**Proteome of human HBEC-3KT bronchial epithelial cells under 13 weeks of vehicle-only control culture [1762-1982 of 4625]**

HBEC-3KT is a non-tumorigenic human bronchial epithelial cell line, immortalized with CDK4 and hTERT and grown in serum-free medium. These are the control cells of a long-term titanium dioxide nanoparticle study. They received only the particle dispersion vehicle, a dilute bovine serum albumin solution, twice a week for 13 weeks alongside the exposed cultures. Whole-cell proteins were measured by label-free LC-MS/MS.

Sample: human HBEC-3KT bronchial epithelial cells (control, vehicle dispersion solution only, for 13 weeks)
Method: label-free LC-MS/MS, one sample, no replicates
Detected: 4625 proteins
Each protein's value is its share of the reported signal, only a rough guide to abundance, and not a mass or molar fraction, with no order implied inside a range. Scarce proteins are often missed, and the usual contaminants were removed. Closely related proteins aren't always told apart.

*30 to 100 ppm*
ACAA1, 3-ketoacyl-CoA thiolase, peroxisomal
ACY1, Aminoacylase-1
ADIRF, Adipogenesis regulatory factor
ADNP, Activity-dependent neuroprotector homeobox protein
ADPRS, ADP-ribosylhydrolase ARH3
AFG3L2, Mitochondrial inner membrane m-AAA protease component AFG3L2
AGL, Glycogen debranching enzyme
AK3, GTP:AMP phosphotransferase AK3, mitochondrial
ANKFY1, Rabankyrin-5
ANXA6, Annexin A6
AP1G1, AP-1 complex subunit gamma-1
AP1M2, AP-1 complex subunit mu-2
APPL1, DCC-interacting protein 13-alpha
ARFGEF1, Brefeldin A-inhibited guanine nucleotide-exchange protein 1
ARL1, ADP-ribosylation factor-like protein 1
ARL6IP5, PRA1 family protein 3
ATG7, Ubiquitin-like modifier-activating enzyme ATG7
ATL2, Atlastin-2
ATP13A1, Endoplasmic reticulum transmembrane helix translocase
ATP5MF, ATP synthase F(0) complex subunit f, mitochondrial
ATP6V0D1, V-type proton ATPase subunit d 1
BAIAP2L1, BAR/IMD domain-containing adapter protein 2-like 1
BASP1, Brain acid soluble protein 1
BCAS2, Pre-mRNA-splicing factor SPF27
BCAT2, Branched-chain-amino-acid aminotransferase, mitochondrial
BCLAF1, Bcl-2-associated transcription factor 1
CALM2, Calmodulin
CASP3, Caspase-3
CAVIN2, Caveolae-associated protein 2
CBFB, Core-binding factor subunit beta
CBX5, Chromobox protein homolog 5
CES2, Cocaine esterase
CHERP, Calcium homeostasis endoplasmic reticulum protein
CIAO1, Probable cytosolic iron-sulfur protein assembly protein CIAO1
CIAO2B, Cytosolic iron-sulfur assembly component 2B
CLNS1A, Methylosome subunit pICln
CNP, 2',3'-cyclic-nucleotide 3'-phosphodiesterase
COPG2, Coatomer subunit gamma-2
COX6B1, Cytochrome c oxidase subunit 6B1
CROCC, Rootletin
CROT, Peroxisomal carnitine O-octanoyltransferase
CSK, Tyrosine-protein kinase CSK
CSTF2, Cleavage stimulation factor subunit 2
CSTF3, Cleavage stimulation factor subunit 3
CTNNA2, Catenin alpha-2
CTNNBL1, Beta-catenin-like protein 1
CZIB, CXXC motif containing zinc binding protein
DCPS, m7GpppX diphosphatase
DDX20, Probable ATP-dependent RNA helicase DDX20
DHX29, ATP-dependent RNA helicase DHX29
DIABLO, Diablo IAP-binding mitochondrial protein
DNAJC13, DnaJ homolog subfamily C member 13
DNPH1, 5-hydroxymethyl-dUMP N-hydrolase
DNTTIP2, Deoxynucleotidyltransferase terminal-interacting protein 2
DPP9, Dipeptidyl peptidase 9
DYNC1LI2, Cytoplasmic dynein 1 light intermediate chain 2
DYNLT1, Dynein light chain Tctex-type 1
ECHDC1, Ethylmalonyl-CoA decarboxylase
ECI1, Enoyl-CoA delta isomerase 1, mitochondrial
ECI2, Enoyl-CoA delta isomerase 2
EIF2B5, Translation initiation factor eIF2B subunit epsilon
ENSA, Alpha-endosulfine
ERAP2, Endoplasmic reticulum aminopeptidase 2
ERLIN1, Erlin-1
ESRP1, Epithelial splicing regulatory protein 1
EXOSC2, Exosome complex component RRP4
EXOSC7, Exosome complex component RRP42
FAM83B, Protein FAM83B
FAM98A, Protein FAM98A
FTH1, Ferritin heavy chain
GALNT3, Polypeptide N-acetylgalactosaminyltransferase 3
GATAD2B, Transcriptional repressor p66-beta
GGH, Gamma-glutamyl hydrolase
GNAI3, Guanine nucleotide-binding protein G(i) subunit alpha-3
GNS, N-acetylglucosamine-6-sulfatase
GYG1, Glycogenin-1
HADH, Hydroxyacyl-coenzyme A dehydrogenase, mitochondrial
HDGFL2, Hepatoma-derived growth factor-related protein 2
HEBP2, Heme-binding protein 2
HIP1R, Huntingtin-interacting protein 1-related protein
HLA-C, HLA class I histocompatibility antigen, C alpha chain
HSPG2, Basement membrane-specific heparan sulfate proteoglycan core protein
HTATSF1, 17S U2 SnRNP complex component HTATSF1
IDH3G, Isocitrate dehydrogenase [NAD] subunit gamma, mitochondrial
ILK, Scaffold protein ILK
INTS3, Integrator complex subunit 3
IPO9, Importin-9
IRF2BP2, Interferon regulatory factor 2-binding protein 2
KLC2, Kinesin light chain 2
KLC3, Kinesin light chain 3
LAMP2, Lysosome-associated membrane glycoprotein 2
LANCL1, Glutathione S-transferase LANCL1
LARP4, La-related protein 4
MGAT1, Alpha-1,3-mannosyl-glycoprotein 2-beta-N-acetylglucosaminyltransferase
MIA3, Transport and Golgi organization protein 1 homolog
MRI1, Methylthioribose-1-phosphate isomerase
MRPL13, Large ribosomal subunit protein uL13m
MRPL37, Large ribosomal subunit protein mL37
MRPL39, Large ribosomal subunit protein mL39
MRPL4, Large ribosomal subunit protein uL4m
MRPL44, Large ribosomal subunit protein mL44
MRPS18B, Small ribosomal subunit protein mS40
MRPS22, Small ribosomal subunit protein mS22
MRPS35, Small ribosomal subunit protein mS35
MRPS5, Small ribosomal subunit protein uS5m
NCAPG, Condensin complex subunit 3
NCOA5, Nuclear receptor coactivator 5
NDC80, Kinetochore protein NDC80 homolog
NDUFA4, Cytochrome c oxidase subunit NDUFA4
NDUFB1, NADH dehydrogenase [ubiquinone] 1 beta subcomplex subunit 1
NDUFS8, NADH dehydrogenase [ubiquinone] iron-sulfur protein 8, mitochondrial
NEDD4, E3 ubiquitin-protein ligase NEDD4
NFKB1, Nuclear factor NF-kappa-B p105 subunit
NMD3, 60S ribosomal export protein NMD3
NNMT, Nicotinamide N-methyltransferase
NOC2L, Nucleolar complex protein 2 homolog
NOL11, Nucleolar protein 11
NOSIP, Nitric oxide synthase-interacting protein
NPC1, NPC intracellular cholesterol transporter 1
NSA2, Ribosome biogenesis protein NSA2 homolog
NTMT1, N-terminal Xaa-Pro-Lys N-methyltransferase 1
NUBP2, Cytosolic Fe-S cluster assembly factor NUBP2
NUP54, Nucleoporin p54
NUP85, Nuclear pore complex protein Nup85
OGT, UDP-N-acetylglucosamine--peptide N-acetylglucosaminyltransferase 110 kDa subunit
OPA1, Dynamin-like GTPase OPA1, mitochondrial
PDE12, 2',5'-phosphodiesterase 12
PELO, Protein pelota homolog
PGRMC1, Membrane-associated progesterone receptor component 1
PHPT1, 14 kDa phosphohistidine phosphatase
PLAA, Phospholipase A-2-activating protein
PLEK2, Pleckstrin-2
PNN, Pinin
POLDIP2, Polymerase delta-interacting protein 2
POLDIP3, Polymerase delta-interacting protein 3
POLR1A, DNA-directed RNA polymerase I subunit RPA1
PPAT, Amidophosphoribosyltransferase
PPIE, Peptidyl-prolyl cis-trans isomerase E
PPIH, Peptidyl-prolyl cis-trans isomerase H
PPM1A, Protein phosphatase 1A
PPP1R18, Phostensin
PPP2R1B, Serine/threonine-protein phosphatase 2A 65 kDa regulatory subunit A beta isoform
PPP4C, Serine/threonine-protein phosphatase 4 catalytic subunit
PPP4R1, Serine/threonine-protein phosphatase 4 regulatory subunit 1
PPT1, Palmitoyl-protein thioesterase 1
PRKRA, Interferon-inducible double-stranded RNA-dependent protein kinase activator A
PRNP, Major prion protein
PRRC2A, Protein PRRC2A
PTBP3, Polypyrimidine tract-binding protein 3
RAB35, Ras-related protein Rab-35
RAB9A, Ras-related protein Rab-9A
RACGAP1, Rac GTPase-activating protein 1
RALA, Ras-related protein Ral-A
RBM22, Pre-mRNA-splicing factor RBM22
RBM28, RNA-binding protein 28
RBM5, RNA-binding protein 5
RIC8A, Chaperone Ric-8A
RPF2, Ribosome production factor 2 homolog
RPRD1B, Regulation of nuclear pre-mRNA domain-containing protein 1B
RPS29, Small ribosomal subunit protein uS14
RRAS, Ras-related protein R-Ras
RRP1, Ribosomal RNA processing protein 1 homolog A
RTN3, Reticulon-3
SCARB2, Lysosome membrane protein 2
SDCBP, Syntenin-1
SEC24D, Protein transport protein Sec24D
SEC61A1, Protein transport protein Sec61 subunit alpha isoform 1
SEC61B, Protein transport protein Sec61 subunit beta
SEPHS1, Selenide, water dikinase 1
SERPINB8, Serpin B8
SF3B6, Splicing factor 3B subunit 6
SGPL1, Sphingosine-1-phosphate lyase 1
SH3BGRL, Adapter SH3BGRL
SHC1, SHC-transforming protein 1
SLC1A5, Neutral amino acid transporter B(0)
SLC4A7, Sodium bicarbonate cotransporter 3
SLC9A1, Sodium/hydrogen exchanger 1
SMAP, Small acidic protein
SNCA, Alpha-synuclein
SNRPE, Small nuclear ribonucleoprotein E
SOD2, Superoxide dismutase [Mn], mitochondrial
SPAG9, C-Jun-amino-terminal kinase-interacting protein 4
SPART, Spartin
SPTLC1, Serine palmitoyltransferase 1
SRA1, Steroid receptor RNA activator 1
SSH3, Protein phosphatase Slingshot homolog 3
STT3B, Dolichyl-diphosphooligosaccharide--protein glycosyltransferase subunit STT3B
STX7, Syntaxin-7
SULF2, Extracellular sulfatase Sulf-2
SUPT6H, Transcription elongation factor SPT6
SYPL1, Synaptophysin-like protein 1
TBCB, Tubulin-folding cofactor B
TBCD, Tubulin-specific chaperone D
TBL2, Transducin beta-like protein 2
TENM2, Teneurin-2
THOC3, THO complex subunit 3
THUMPD1, THUMP domain-containing protein 1
TMEM214, Transmembrane protein 214
TMEM33, Transmembrane protein 33
TMX2, Thioredoxin-related transmembrane protein 2
TMX3, Protein disulfide-isomerase TMX3
TRA2B, Transformer-2 protein homolog beta
TRIM16, Tripartite motif-containing protein 16
TRIP10, Cdc42-interacting protein 4
TRIP12, E3 ubiquitin-protein ligase TRIP12
TUBB3, Tubulin beta-3 chain
TXLNG, Gamma-taxilin
TXNDC9, Thioredoxin domain-containing protein 9
UAP1, UDP-N-acetylhexosamine pyrophosphorylase
UBAP2, Ubiquitin-associated protein 2
UBE2Z, Ubiquitin-conjugating enzyme E2 Z
UBXN4, UBX domain-containing protein 4
UCHL1, Ubiquitin carboxyl-terminal hydrolase isozyme L1
UCK2, Uridine-cytidine kinase 2
UFD1, Ubiquitin recognition factor in ER-associated degradation protein 1
VAMP8, Vesicle-associated membrane protein 8
WBP11, WW domain-binding protein 11
WDR18, WD repeat-containing protein 18
XPO5, Exportin-5
ZFR, Zinc finger RNA-binding protein
ZW10, Centromere/kinetochore protein zw10 homolog